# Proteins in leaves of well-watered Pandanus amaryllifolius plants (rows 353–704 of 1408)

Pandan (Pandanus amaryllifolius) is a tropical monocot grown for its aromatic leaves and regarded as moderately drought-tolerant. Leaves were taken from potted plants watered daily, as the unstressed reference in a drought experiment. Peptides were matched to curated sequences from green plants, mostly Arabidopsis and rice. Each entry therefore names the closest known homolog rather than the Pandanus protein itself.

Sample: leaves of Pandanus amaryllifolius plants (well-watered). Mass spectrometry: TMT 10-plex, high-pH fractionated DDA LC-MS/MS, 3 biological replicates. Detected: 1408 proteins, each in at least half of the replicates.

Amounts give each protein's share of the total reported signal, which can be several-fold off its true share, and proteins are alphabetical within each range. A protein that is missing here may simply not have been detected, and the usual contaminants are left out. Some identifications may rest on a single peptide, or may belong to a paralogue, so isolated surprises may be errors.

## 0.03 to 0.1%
- Protein ACTIVITY OF BC1 COMPLEX KINASE 1, chloroplastic (ABC1K1) from Arabidopsis thaliana
- ABC transporter E family member 2 (ABCE2) from Arabidopsis thaliana
- ACT domain-containing protein ACR11 (ACR11) from Arabidopsis thaliana
- Actin-3 (ACT3) from Oryza sativa
- Acyl-coenzyme A oxidase 4, peroxisomal (ACX4) from Arabidopsis thaliana
- Adenylate kinase 3 (ADK-A) from Oryza sativa
- Alpha-galactosidase 3 (AGAL3) from Arabidopsis thaliana
- ATPase 1, plasma membrane-type (AHA1) from Arabidopsis thaliana
- ATPase 8, plasma membrane-type (AHA8) from Arabidopsis thaliana
- NADPH-dependent aldo-keto reductase, chloroplastic (AKR4C9) from Arabidopsis thaliana
- Alanine--tRNA ligase (ALATS) from Arabidopsis thaliana
- Succinate-semialdehyde dehydrogenase, mitochondrial (ALDH5F1) from Arabidopsis thaliana
- Succinate-semialdehyde dehydrogenase, mitochondrial (ALDH5F1) from Oryza sativa
- Methylmalonate-semialdehyde dehydrogenase [acylating], mitochondrial (ALDH6B2) from Arabidopsis thaliana
- Allene oxide cyclase 3, chloroplastic (AOC3) from Arabidopsis thaliana
- Ubiquinol oxidase 1a, mitochondrial (AOX1A) from Oryza sativa
- Ferredoxin, chloroplastic (AP1) from Capsicum annuum
- Adenine phosphoribosyltransferase 3 (APT3) from Arabidopsis thaliana
- L-ascorbate peroxidase 1, cytosolic (APX1) from Arabidopsis thaliana
- L-ascorbate peroxidase 2, cytosolic (APX2) from Oryza sativa
- L-ascorbate peroxidase S, chloroplastic/mitochondrial (APXS) from Arabidopsis thaliana
- L-ascorbate peroxidase T, chloroplastic (APXT) from Arabidopsis thaliana
- Arginase 2, chloroplastic/mitochondrial (ARGAH2) from Arabidopsis thaliana
- ADP-ribosylation factor-like protein 8a (ARL8A) from Arabidopsis thaliana
- Alpha-L-arabinofuranosidase 1 (ASD1) from Arabidopsis thaliana
- Uncharacterized oxidoreductase At1g06690, chloroplastic (At1g06690) from Arabidopsis thaliana
- Putative clathrin assembly protein At1g14910 (At1g14910) from Arabidopsis thaliana
- Tyrosine--tRNA ligase 2, cytoplasmic (At1g28350) from Arabidopsis thaliana
- Glycine--tRNA ligase, mitochondrial 1 (At1g29880) from Arabidopsis thaliana
- Probable lactoylglutathione lyase, chloroplastic (At1g67280) from Arabidopsis thaliana
- Uncharacterized protein At2g34460, chloroplastic (At2g34460) from Arabidopsis thaliana
- Probable pre-mRNA-splicing factor ATP-dependent RNA helicase DEAH3 (At2g47250) from Arabidopsis thaliana
- Histidine--tRNA ligase, cytoplasmic (At3g02760) from Arabidopsis thaliana
- Chaperonin CPN60-like 2, mitochondrial (At3g13860) from Arabidopsis thaliana
- Thiol protease aleurain-like (At3g45310) from Arabidopsis thaliana
- Phenylalanine--tRNA ligase, chloroplastic/mitochondrial (At3g58140) from Arabidopsis thaliana
- Proline--tRNA ligase, cytoplasmic (At3g62120) from Arabidopsis thaliana
- Dihydrolipoyllysine-residue succinyltransferase component of 2-oxoglutarate dehydrogenase complex 2, mitochondrial (At4g26910) from Arabidopsis thaliana
- Probable NAD(P)H dehydrogenase (quinone) FQR1-like 1 (At4g27270) from Arabidopsis thaliana
- Probable protein phosphatase 2C 60 (At4g31860) from Arabidopsis thaliana
- Probable alpha-mannosidase At5g13980 (At5g13980) from Arabidopsis thaliana
- Isocitrate dehydrogenase [NADP], chloroplastic/mitochondrial (At5g14590) from Arabidopsis thaliana
- Probable NADH dehydrogenase [ubiquinone] 1 alpha subcomplex subunit 5, mitochondrial (At5g52840) from Arabidopsis thaliana
- ATP synthase subunit alpha, chloroplastic (atpA) from Aethionema cordifolium
- ATP synthase subunit alpha, chloroplastic (atpA) from Huperzia lucidula
- ATP synthase subunit alpha, mitochondrial (ATPA) from Phaseolus vulgaris
- ATP synthase subunit alpha, chloroplastic (atpA) from Liriodendron tulipifera
- ATP synthase subunit beta, chloroplastic (atpB) from Zygnema circumcarinatum
- ATP synthase subunit beta, mitochondrial (ATPB) from Nicotiana plumbaginifolia
- ATP synthase subunit beta, chloroplastic (atpB) from Equisetum arvense
- ATP synthase subunit gamma, mitochondrial (ATPC) from Ipomoea batatas
- ATP synthase delta chain, chloroplastic (ATPD) from Spinacia oleracea
- ATP synthase epsilon chain, chloroplastic (atpE) from Liriodendron tulipifera
- UDP-D-apiose/UDP-D-xylose synthase 2 (AXS2) from Arabidopsis thaliana
- Serine/threonine protein phosphatase 2A regulatory subunit B''alpha (B''ALPHA) from Arabidopsis thaliana
- Probable bifunctional methylthioribulose-1-phosphate dehydratase/enolase-phosphatase E1 (B4G0F3) from Zea mays
- 2-Cys peroxiredoxin BAS1, chloroplastic (BAS1) from Oryza sativa
- Biotin carboxyl carrier protein of acetyl-CoA carboxylase 1, chloroplastic (BCCP1) from Arabidopsis thaliana
- Beta-adaptin-like protein B (BETAB-AD) from Arabidopsis thaliana
- Beta-glucosidase 15 (BGLU15) from Arabidopsis thaliana
- Heat shock 70 kDa protein BIP2 (BIP2) from Oryza sativa
- Beta-amylase (BMY1) from Ipomoea batatas
- Probable serine/threonine-protein kinase BSK3 (BSK3) from Oryza sativa
- Chlorophyll a-b binding protein 13, chloroplastic (CAB13) from Solanum lycopersicum
- Catalase isozyme 1 (CAT1) from Cucurbita pepo
- Catalase-1 (CAT1) from Arabidopsis thaliana
- T-complex protein 1 subunit alpha (CCT1) from Arabidopsis thaliana
- T-complex protein 1 subunit beta (CCT2) from Arabidopsis thaliana
- T-complex protein 1 subunit gamma (CCT3) from Arabidopsis thaliana
- Cell division control protein 48 homolog D (CDC48D) from Arabidopsis thaliana
- Thioredoxin-like protein CDSP32, chloroplastic (CDSP32) from Arabidopsis thaliana
- Chloroplastic lipocalin (CHL) from Arabidopsis thaliana
- Chaperone protein ClpB1 (CLPB1) from Arabidopsis thaliana
- Chorismate mutase 1, chloroplastic (CM1) from Arabidopsis thaliana
- Caffeic acid 3-O-methyltransferase (COMT) from Clarkia breweri
- Calcium-dependent protein kinase 2 (CPK2) from Zea mays
- 20 kDa chaperonin, chloroplastic (CPN20) from Arabidopsis thaliana
- Chaperonin CPN60-1, mitochondrial (CPN60-1) from Cucurbita maxima
- Chaperonin CPN60-2, mitochondrial (CPN60-2) from Cucurbita maxima
- Magnesium-protoporphyrin IX monomethyl ester [oxidative] cyclase, chloroplastic (CRD1) from Arabidopsis thaliana
- Citrate synthase, mitochondrial (CS) from Daucus carota
- Probable phospholipid hydroperoxide glutathione peroxidase (CSA) from Citrus sinensis
- Cullin-1 (CUL1) from Oryza sativa
- Serine carboxypeptidase II-3 (CXP;2-3) from Hordeum vulgare
- Cytochrome c1-1, heme protein, mitochondrial (CYCL) from Solanum tuberosum
- Fructose-1,6-bisphosphatase, cytosolic (CYFBP) from Arabidopsis thaliana
- Cyanate hydratase (CYN) from Vitis vinifera
- Peptidyl-prolyl cis-trans isomerase 1 (Cyp1) from Glycine max
- Peptidyl-prolyl cis-trans isomerase CYP38, chloroplastic (CYP38) from Arabidopsis thaliana
- LL-diaminopimelate aminotransferase, chloroplastic (DAP) from Arabidopsis thaliana
- DNA damage-binding protein 1 (DDB1) from Solanum lycopersicum
- Protease Do-like 1, chloroplastic (DEGP1) from Arabidopsis thaliana
- Bifunctional dihydroflavonol 4-reductase/flavanone 4-reductase (DFR) from Malus domestica
- Dicarboxylate transporter 2, chloroplastic (DIT2) from Spinacia oleracea
- Dynamin-2A (DRP2A) from Arabidopsis thaliana
- 1-deoxy-D-xylulose 5-phosphate reductoisomerase, chloroplastic (DXR) from Oryza sativa
- Pyruvate dehydrogenase E1 component subunit alpha-1, mitochondrial (E1 ALPHA) from Arabidopsis thaliana
- ERBB-3 BINDING PROTEIN 1 (EBP1) from Arabidopsis thaliana
- Arginine--tRNA ligase, chloroplastic/mitochondrial (EMB1027) from Arabidopsis thaliana
- Glutathione reductase, chloroplastic (EMB2360) from Arabidopsis thaliana
- Enolase 2 (ENO2) from Zea mays
- Eukaryotic peptide chain release factor subunit 1-3 (ERF1-3) from Brassica oleracea
- Fumarylacetoacetase (FAH) from Arabidopsis thaliana
- Fructose-bisphosphate aldolase 1, cytoplasmic (FBA1) from Oryza sativa
- Fructose-bisphosphate aldolase 2, cytoplasmic (FBA2) from Oryza sativa
- Ferredoxin C 2, chloroplastic (FDC2) from Arabidopsis thaliana
- Peptidyl-prolyl cis-trans isomerase FKBP62 (FKBP62) from Arabidopsis thaliana
- Glucose-6-phosphate 1-dehydrogenase 1, chloroplastic (G6PD1) from Arabidopsis thaliana
- Glucose-6-phosphate 1-dehydrogenase, cytoplasmic isoform (G6PDH) from Solanum tuberosum
- Glutamate decarboxylase 4 (GAD4) from Arabidopsis thaliana
- Glyceraldehyde-3-phosphate dehydrogenase A, chloroplastic (GAPA) from Zea mays
- Glutamate dehydrogenase (GDH1) from Solanum lycopersicum
- Geraniol dehydrogenase 1 (GEDH1) from Ocimum basilicum
- ATPase GET3B (GET3B) from Arabidopsis thaliana
- Glycine dehydrogenase (decarboxylating) 1, mitochondrial (GLDP1) from Arabidopsis thaliana
- Glycine dehydrogenase (decarboxylating) 2, mitochondrial (GLDP2) from Arabidopsis thaliana
- Glutamine synthetase, chloroplastic/mitochondrial (GLN2) from Arabidopsis thaliana
- Glycolate oxidase 3 (GLO3) from Oryza sativa
- Lactoylglutathione lyase (GLY I) from Brassica juncea
- Glutamine synthetase cytosolic isozyme 1 (GS1-1) from Vitis vinifera
- Glutamine synthetase leaf isozyme, chloroplastic (GS2) from Pisum sativum
- Glutamate--cysteine ligase B, chloroplastic (GSH1-2) from Oryza sativa
- Glutathione S-transferase T2 (GSTT2) from Arabidopsis thaliana
- Plasma membrane ATPase (ha1) from Triticum aestivum
- Zinc finger BED domain-containing protein DAYSLEEPER (HAT) from Arabidopsis thaliana
- Protein HIGH CHLOROPHYLL FLUORESCENCE PHENOTYPE 244, chloroplastic (HCF244) from Arabidopsis thaliana
- Delta-aminolevulinic acid dehydratase, chloroplastic (HEMB) from Oryza sativa
- Beta-hexosaminidase 3 (HEXO3) from Arabidopsis thaliana
- ATP phosphoribosyltransferase 1, chloroplastic (HISN1A) from Arabidopsis thaliana
- Stromal 70 kDa heat shock-related protein, chloroplastic (HSP70) from Pisum sativum
- Heat shock 70 kDa protein 10, mitochondrial (HSP70-10) from Arabidopsis thaliana
- Heat shock 70 kDa protein 4 (HSP70-4) from Arabidopsis thaliana
- Heat shock protein 83 (HSP83A) from Ipomoea nil
- Heat shock protein 90-1 (HSP90-1) from Arabidopsis thaliana
- Hexokinase-2, chloroplastic (HXK2) from Nicotiana tabacum
- Isocitrate dehydrogenase [NADP] (IDH1) from Glycine max
- Isocitrate dehydrogenase [NAD] regulatory subunit 3, mitochondrial (IDH3) from Arabidopsis thaliana
- IAA-amino acid hydrolase ILR1-like 4 (ILL4) from Arabidopsis thaliana
- IN2-2 protein (IN2-2) from Zea mays
- Isovaleryl-CoA dehydrogenase, mitochondrial (IVD) from Solanum tuberosum
- 3-ketoacyl-CoA thiolase 1, peroxisomal (KAT1) from Arabidopsis thaliana
- 3-ketoacyl-CoA synthase 7 (KCS7) from Arabidopsis thaliana
- Long chain acyl-CoA synthetase 5 (LACS5) from Arabidopsis thaliana
- Long chain acyl-CoA synthetase 9, chloroplastic (LACS9) from Arabidopsis thaliana
- Chlorophyll a-b binding protein 3, chloroplastic (lhca3) from Pisum sativum
- Chlorophyll a-b binding protein 2.2, chloroplastic (LHCB2.2) from Arabidopsis thaliana
- Chlorophyll a-b binding protein CP29.2, chloroplastic (LHCB4.2) from Arabidopsis thaliana
- Dihydrolipoyl dehydrogenase 1, chloroplastic (LPD1) from Arabidopsis thaliana
- Protein mago nashi homolog 1 (MAGO1) from Oryza sativa
- Monodehydroascorbate reductase 1, peroxisomal (MDAR1) from Arabidopsis thaliana
- Malate dehydrogenase, cytoplasmic (MDH) from Mesembryanthemum crystallinum
- Malate dehydrogenase 2, glyoxysomal (MDH2) from Brassica napus
- CCG-binding protein 1 (MEE14) from Arabidopsis thaliana
- S-adenosylmethionine synthase 2 (METK2) from Picea sitchensis
- Multiple organellar RNA editing factor 8, chloroplastic/mitochondrial (MORF8) from Arabidopsis thaliana
- Probable mitochondrial-processing peptidase subunit beta, mitochondrial (MPPbeta) from Arabidopsis thaliana
- WD-40 repeat-containing protein MSI4 (MSI4) from Arabidopsis thaliana
- Cytochrome b (MT-CYB) from Oenothera berteroana
- Methylenetetrahydrofolate reductase (NADH) 2 (MTHFR2) from Arabidopsis thaliana
- NADP-dependent malic enzyme 1 (NADP-ME1) from Arabidopsis thaliana
- Nucleoside diphosphate kinase IV, chloroplastic/mitochondrial (NDK4) from Arabidopsis thaliana
- Noroxomaritidine/norcraugsodine reductase (NR) from Narcissus pseudonarcissus
- NADPH-dependent thioredoxin reductase 3 (NTRC) from Arabidopsis thaliana
- Proteasome subunit beta type-5 (O24361) from Spinacia oleracea
- UTP--glucose-1-phosphate uridylyltransferase (O64459) from Pyrus pyrifolia
- Serine--tRNA ligase (O81983) from Helianthus annuus
- Outer envelope protein 80, chloroplastic (OEP80) from Arabidopsis thaliana
- Organellar oligopeptidase A, chloroplastic/mitochondrial (OOP) from Arabidopsis thaliana
- Importin subunit alpha-1a (Os01g0253300) from Oryza sativa
- Aminopeptidase M1-A (Os02g0218200) from Oryza sativa
- Elongation factor 1-gamma 1 (Os02g0220600) from Oryza sativa
- Lysine--tRNA ligase (Os03g0586800) from Oryza sativa
- Serpin-ZXB (Os03g0610800) from Oryza sativa
- Probable N-acetyl-gamma-glutamyl-phosphate reductase, chloroplastic (Os03g0617900) from Oryza sativa
- Eukaryotic translation initiation factor isoform 4G-1 (Os04g0499300) from Oryza sativa
- Oryzain alpha chain (Os04g0650000) from Oryza sativa
- UPF0603 protein Os05g0401100, chloroplastic (Os05g0401100) from Oryza sativa
- Asparagine synthetase [glutamine-hydrolyzing] 2 (Os06g0265000) from Oryza sativa
- Thioredoxin reductase NTRA (Os06g0327300) from Oryza sativa
- Clathrin light chain 2 (Os06g0731800) from Oryza sativa
- Putative aconitate hydratase, cytoplasmic (Os08g0191100) from Oryza sativa
- Probable adenylate kinase 5, chloroplastic (Os08g0288200) from Oryza sativa
- Acylamino-acid-releasing enzyme 2 (Os10g0415800) from Oryza sativa
- DEAD-box ATP-dependent RNA helicase 12 (Os10g0503700) from Oryza sativa
- Coatomer subunit beta-1 (Os11g0174000) from Oryza sativa
- Putative leucine aminopeptidase 1 (Os12g0434400) from Oryza sativa
- 2-methyl-6-phytyl-1,4-hydroquinone methyltransferase 2, chloroplastic (Os12g0615400) from Oryza sativa
- Gamma-aminobutyrate transaminase 1, mitochondrial (OsI_17385) from Oryza sativa
- Probable gamma-aminobutyrate transaminase 3, mitochondrial (OsI_28220) from Oryza sativa
- Chlorophyll a-b binding protein, chloroplastic (P12332) from Silene latifolia
- Chlorophyll a-b binding protein type 2 member 1B, chloroplastic (P15194) from Pinus sylvestris
- Protochlorophyllide reductase (P15904) from Avena sativa
- Small ribosomal subunit protein uS11z (P19950) from Zea mays
- Proliferating cell nuclear antigen (P24314) from Catharanthus roseus
- Eukaryotic translation initiation factor 5A-1 (P26564) from Medicago sativa
- Phosphoenolpyruvate carboxylase, housekeeping isozyme (P29193) from Saccharum hybrid
- Malate dehydrogenase [NADP] 2, chloroplastic (P37229) from Sorghum bicolor
- Phytepsin (P42210) from Hordeum vulgare
- 14 kDa zinc-binding protein (P42855) from Brassica juncea
- Glycine-rich RNA-binding protein GRP2A (P49311) from Sinapis alba
- Eukaryotic translation initiation factor 1A (P56331) from Onobrychis viciifolia
- Villin-like protein ABP41 (P84994) from Lilium davidii
- Probable UDP-arabinopyranose mutase 1 (P85413) from Phoenix dactylifera
- 14-3-3-like protein 4 (P85942) from Pseudotsuga menziesii
- Phosphoglucomutase, cytoplasmic 2 (P93805) from Zea mays
- Proteasome subunit alpha type-6 (PAA1) from Glycine max
- Polyadenylate-binding protein 2 (PAB2) from Arabidopsis thaliana
- Proteasome subunit alpha type-4 (PAC1) from Petunia hybrida
- Proteasome subunit alpha type-7-B (PAD1) from Oryza sativa
- Proteasome subunit alpha type-5 (PAE1) from Oryza sativa
- Proteasome subunit alpha type-1 (PAF1) from Oryza sativa
- Proteasome subunit alpha type-3 (PAG1) from Arabidopsis thaliana
- Proteasome subunit alpha type-3 (PAG1) from Oryza sativa
- Phenylalanine ammonia-lyase 2 (PAL2) from Pisum sativum
- Bifunctional aspartate aminotransferase and glutamate/aspartate-prephenate aminotransferase (PAT) from Arabidopsis thaliana
- Proteasome subunit beta type-3 (PBC1) from Oryza sativa
- Proteasome subunit beta type-3-B (PBC2) from Arabidopsis thaliana
- Proteasome subunit beta type-2-B (PBD2) from Arabidopsis thaliana
- Pyruvate dehydrogenase E1 component subunit beta-1, mitochondrial (PDH2) from Arabidopsis thaliana
- Protein disulfide-isomerase (PDI) from Triticum aestivum
- Protein disulfide isomerase-like 2-2 (PDIL2-2) from Oryza sativa
- Pleiotropic drug resistance protein 1 (PDR1) from Petunia hybrida
- Peroxidase 36 (PER36) from Arabidopsis thaliana
- Peroxidase 52 (PER52) from Arabidopsis thaliana
- Cytochrome f (petA) from Acorus calamus
- Cytochrome b6 (petB) from Saccharum hybrid
- 6-phosphogluconate dehydrogenase, decarboxylating 2 (PGD2) from Arabidopsis thaliana
- 6-phosphogluconate dehydrogenase, decarboxylating 1 (pgdC) from Spinacia oleracea
- Phosphoglycerate kinase, chloroplastic (PGK) from Volvox carteri
- Phosphoglycolate phosphatase 1B, chloroplastic (PGLP1B) from Arabidopsis thaliana
- Phosphoglucomutase, chloroplastic (PGMP) from Solanum tuberosum
- Phototropin-1 (PHOT1) from Arabidopsis thaliana
- Aquaporin PIP2-1 (PIP2-1) from Zea mays
- Phospholipase D alpha 1 (PLD1) from Zea mays
- Phospholipase D alpha 1 (PLD1) from Carica papaya
- Biotin carboxylase 1, chloroplastic (POPTRDRAFT_831870) from Populus trichocarpa
- Serine/threonine-protein phosphatase 2A 65 kDa regulatory subunit A beta isoform (PP2AA2) from Arabidopsis thaliana
- Phosphoenolpyruvate carboxylase (PPC) from Picea abies
- Phosphoenolpyruvate carboxylase 2 (PPC2) from Arabidopsis thaliana
- Pyruvate, phosphate dikinase, chloroplastic (PPDK) from Flaveria pringlei
- Pre-mRNA-processing factor 19 (PRP19) from Oryza sativa
- Peroxiredoxin Q, chloroplastic (PRXQ) from Populus jackii
- Peroxiredoxin Q, chloroplastic (PRXQ) from Suaeda salsa
- Photosystem I P700 chlorophyll a apoprotein A2 (psaB) from Morus indica
- Photosystem I P700 chlorophyll a apoprotein A2 (psaB) from Huperzia lucidula
- Photosystem I reaction center subunit III, chloroplastic (PSAF) from Arabidopsis thaliana
- Photosystem I reaction center subunit III, chloroplastic (PSAF) from Flaveria trinervia
- Photosystem II D2 protein (psbD) from Piper cenocladum
- Cytochrome b559 subunit alpha (psbE) from Mesembryanthemum crystallinum
- Photosystem II 10 kDa polypeptide, chloroplastic (PSBR) from Spinacia oleracea
- Phosphatidylserine decarboxylase proenzyme 2 (PSD2) from Arabidopsis thaliana
- Malate dehydrogenase, cytoplasmic (Q08062) from Zea mays
- 29 kDa ribonucleoprotein B, chloroplastic (Q08937) from Nicotiana sylvestris
- Probable pyridoxal 5'-phosphate synthase subunit PDX1 (Q41348) from Stellaria longipes
- 14-3-3-like protein (Q41418) from Solanum tuberosum
- RuBisCO large subunit-binding protein subunit alpha, chloroplastic (Q42694) from Chlamydomonas reinhardtii
- Monodehydroascorbate reductase, seedling isozyme (Q42711) from Cucumis sativus
- Pyruvate kinase isozyme A, chloroplastic (Q43117) from Ricinus communis
- V-type proton ATPase subunit B 2 (Q43433) from Gossypium hirsutum
- Transketolase, chloroplastic (Q43848) from Solanum tuberosum
- Ferritin-3, chloroplastic (Q948P6) from Glycine max
- Non-specific lipid-transfer protein (Q9M5X8) from Prunus avium
- Fructose-1,6-bisphosphatase, cytosolic (Q9SDL8) from Oryza coarctata
- Ras-related protein RABA2c (RABA2C) from Arabidopsis thaliana
- Ribulose bisphosphate carboxylase large chain (rbcL) from Iris germanica
- Ribulose bisphosphate carboxylase large chain (rbcL) from Illicium oligandrum
- Ribulose bisphosphate carboxylase large chain (rbcL) from Chlorella vulgaris
- Ribulose bisphosphate carboxylase large chain (rbcL) from Lavandula lanata
- Ribulose bisphosphate carboxylase large chain (rbcL) from Tamarindus indica
- Ribulose bisphosphate carboxylase large chain (rbcL) from Vigna unguiculata
- Ribulose bisphosphate carboxylase large chain (rbcL) from Hordeum vulgare
- Ribulose bisphosphate carboxylase large chain (rbcL) from Serenoa repens
- Ribulose bisphosphate carboxylase small subunit, chloroplastic (RBCS) from Pinus thunbergii
- Ribulose bisphosphate carboxylase small subunit, chloroplastic (RBCS) from Lactuca sativa
- Cysteine synthase (RCS1) from Oryza sativa
- Probable cysteine protease RD21B (RD21B) from Arabidopsis thaliana
- DEAD-box ATP-dependent RNA helicase 52 (RH52) from Arabidopsis thaliana
- Large ribosomal subunit protein uL1 (RPL10A) from Oryza sativa
- Large ribosomal subunit protein uL14x/uL14z/uL14y (RPL23A) from Arabidopsis thaliana
- Large ribosomal subunit protein eL27x (RPL27C) from Arabidopsis thaliana
- Large ribosomal subunit protein eL30 (RPL30) from Zea mays
- Large ribosomal subunit protein eL31 (RPL31) from Perilla frutescens
- Large ribosomal subunit protein uL5c (RPL5) from Spinacia oleracea
- Large ribosomal subunit protein uL18y (RPL5B) from Arabidopsis thaliana
- Large ribosomal subunit protein uL30w (RPL7D) from Arabidopsis thaliana
- Large ribosomal subunit protein uL2 (RPL8) from Nicotiana tabacum
- Large ribosomal subunit protein uL6 (RPL9) from Oryza sativa
- 26S proteasome non-ATPase regulatory subunit 4 homolog (RPN10) from Oryza sativa
- 26S proteasome non-ATPase regulatory subunit 3 homolog A (RPN3A) from Arabidopsis thaliana
- 26S proteasome non-ATPase regulatory subunit 7 homolog A (RPN8A) from Arabidopsis thaliana
- Small ribosomal subunit protein eS10y (RPS10-2) from Oryza sativa
- Small ribosomal subunit protein eS12z (RPS12A) from Arabidopsis thaliana
- Small ribosomal subunit protein uS15 (RPS13) from Pisum sativum
- Small ribosomal subunit protein uS9 (RPS16) from Lupinus polyphyllus
- Small ribosomal subunit protein uS13z/uS13y/uS13x (RPS18A) from Arabidopsis thaliana
- Small ribosomal subunit protein eS19 (RPS19A) from Oryza sativa
- Small ribosomal subunit protein eS27 (RPS27) from Chlamydomonas reinhardtii
- Small ribosomal subunit protein uS5x (RPS2C) from Arabidopsis thaliana
- Small ribosomal subunit protein uS3c (rps3) from Citrus sinensis
- Small ribosomal subunit protein eS1 (RPS3A) from Syntrichia ruralis
- Small ribosomal subunit protein uS3x (RPS3C) from Arabidopsis thaliana
- Small ribosomal subunit protein uS5c (rps5) from Arabidopsis thaliana
- Small ribosomal subunit protein uS7 (RPS5) from Cicer arietinum
- Small ribosomal subunit protein bS6c (RPS6) from Arabidopsis thaliana
- Small ribosomal subunit protein uS8c (rps8) from Vitis vinifera
- Ribosome-recycling factor, chloroplastic (RRF) from Arabidopsis thaliana
- Serine/threonine-protein kinase SAPK5 (SAPK5) from Oryza sativa
- Small COPII coat GTPase SAR1A (SAR1A) from Brassica campestris
- 1,4-alpha-glucan-branching enzyme 1, chloroplastic/amyloplastic (SBEI) from Pisum sativum
- Succinate dehydrogenase [ubiquinone] iron-sulfur subunit 1, mitochondrial (SDH2-1) from Oryza sativa
- Succinate dehydrogenase subunit 6, mitochondrial (SDH6) from Oryza sativa
- Glycerol-3-phosphate dehydrogenase SDP6, mitochondrial (SDP6) from Arabidopsis thaliana
- Protein translocase subunit SecA, chloroplastic (SecA) from Pisum sativum
- Protein translocase subunit SECA1, chloroplastic (SECA1) from Arabidopsis thaliana
- Serine hydroxymethyltransferase 4 (SHM4) from Arabidopsis thaliana
- Cycloartenol-C-24-methyltransferase 1 (Smt1-1) from Oryza sativa
- Superoxide dismutase [Cu-Zn], chloroplastic (SODCP) from Zantedeschia aethiopica
- Soluble starch synthase 2-3, chloroplastic/amyloplastic (SSII-3) from Oryza sativa
- Dolichyl-diphosphooligosaccharide--protein glycosyltransferase subunit STT3B (STT3B) from Oryza sativa
- Small ubiquitin-related modifier 2 (SUMO2) from Arabidopsis thaliana
- Sucrose synthase 6 (SUS6) from Arabidopsis thaliana
- Asparagine--tRNA ligase, cytoplasmic 3 (SYNC3) from Arabidopsis thaliana
- Thiamine thiazole synthase, chloroplastic (THI1) from Citrus sinensis
- Protein TIC 55, chloroplastic (TIC55) from Pisum sativum
- Transmembrane 9 superfamily member 11 (TMN11) from Arabidopsis thaliana
- Serine/threonine-protein phosphatase PP1 isozyme 4 (TOPP4) from Arabidopsis thaliana
- Tubulin alpha-3 chain (TUBA3) from Zea mays
- Tubulin beta-5 chain (TUBB5) from Oryza sativa
- Ureidoglycolate hydrolase (UAH) from Arabidopsis thaliana
- Ubiquitin-activating enzyme E1 1 (UBA1) from Arabidopsis thaliana
- Ubiquitin C-terminal hydrolase 12 (UBP12) from Arabidopsis thaliana
- Ubiquitin carboxyl-terminal hydrolase 14 (UBP14) from Arabidopsis thaliana
- Ubiquitin-conjugating enzyme E2 variant 1D (UEV1D) from Arabidopsis thaliana
- UDP-glucose 6-dehydrogenase 3 (UGD3) from Arabidopsis thaliana
- Urease accessory protein G (UREG) from Oryza sativa
- Urease accessory protein G (UREG) from Arabidopsis thaliana
- Vesicle-associated membrane protein 722 (VAMP722) from Arabidopsis thaliana
- Mitochondrial outer membrane protein porin 1 (VDAC1) from Oryza sativa
- Mitochondrial outer membrane protein porin 1 (VDAC1) from Arabidopsis thaliana
- Mitochondrial outer membrane protein porin 5 (VDAC5) from Oryza sativa
- V-type proton ATPase subunit c4 (VHA-c4) from Arabidopsis thaliana
- V-type proton ATPase subunit D (VHA-D) from Arabidopsis thaliana
- V-type proton ATPase subunit d2 (VHA-d2) from Arabidopsis thaliana
- V-type proton ATPase subunit E3 (VHA-E3) from Arabidopsis thaliana
- Membrane-associated protein VIPP1, chloroplastic (VIPP1) from Pisum sativum
- Villin-3 (VLN3) from Oryza sativa
- 2-carboxy-D-arabinitol-1-phosphatase (W5EP13) from Triticum aestivum
- Probable protein phosphatase 2C 59 (WIN2) from Arabidopsis thaliana
- Beta-xylosidase/alpha-L-arabinofuranosidase 1 (Xyl1) from Medicago sativa
- Xylose isomerase (XYLA) from Arabidopsis thaliana
- VAMP-like protein YKT61 (YKT61) from Arabidopsis thaliana
- Zeaxanthin epoxidase, chloroplastic (ZEP) from Oncidium hybrid